# Aagab (Alpha- and gamma-adaptin-binding protein p34), Rattus norvegicus [Q9R0Z7]

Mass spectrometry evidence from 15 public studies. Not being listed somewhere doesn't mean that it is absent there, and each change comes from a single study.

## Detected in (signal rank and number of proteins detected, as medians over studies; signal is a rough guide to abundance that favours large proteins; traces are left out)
- INS-1 cells	rank 2100 of 4600 (1 study)
- INS-1 832/13 cells	rank 2200 of 3200 (1 study)
- lateral septum	rank 2400 of 3800 (1 study)
- hippocampus	rank 4400 of 8500 (2 studies, 4300 to 4400)
- neurointermediate lobe of pituitary	rank 4300 of 7400 (2 studies, 4000 to 4600)
- frontal cortex	rank 4100 of 6700 (1 study)
- spinal cord	rank 4400 of 7100 (1 study)
- heart primordium	rank 4500 of 7200 (1 study)
- cultured neuronal cells	rank 4300 of 6300 (1 study)
- INS-1E cells	rank 5800 of 10000 (1 study)

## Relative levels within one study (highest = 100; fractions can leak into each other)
- fractions of INS-1E cells: cytoplasm 100, whole 28, nucleus 4, membranes 2

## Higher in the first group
- 1 day of differentiation vs undifferentiated myoblasts — membrane-enriched fraction of rat L6 myoblast cell line differentiated into myotubes — 1.3× (n=3)
- 3 days of differentiation vs undifferentiated myoblasts — membrane-enriched fraction of rat L6 myoblast cell line differentiated into myotubes — 1.6× (n=3)
- 7-day myotubes vs undifferentiated myoblasts — membrane-enriched fraction of rat L6 myoblast cell line differentiated into myotubes — 2× (n=3)
- ATG5 knockout vs wild type — rat PC12 cells (total cell lysate) — 2.1× (n=3)

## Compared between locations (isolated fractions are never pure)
- cytoplasm vs total lysate — Rattus norvegicus INS-1E cells — 2.8× higher (n=3)

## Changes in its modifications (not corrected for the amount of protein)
- S196 phosphorylation (Q9R0Z7): thapsigargin vs untreated — differentiated rat L6 myotubes — 3.5× higher (n=4)